Plasmodium berghei PBANKA_0406500 – T-complex protein 1 subunit eta, putative

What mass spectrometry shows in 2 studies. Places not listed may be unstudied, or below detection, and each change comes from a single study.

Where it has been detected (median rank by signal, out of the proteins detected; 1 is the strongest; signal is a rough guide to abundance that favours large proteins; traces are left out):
* zygotes  no. 130 of 1200 (1 study)
* salivary gland (Anopheles gambiae with Plasmodium berghei)  no. 1900 of 3000 (1 study)

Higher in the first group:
* salivary glands of adult female Anopheles gambiae mosquitoes; Plasmodium berghei infection vs uninfected: quantified only in P. berghei infected (n=3)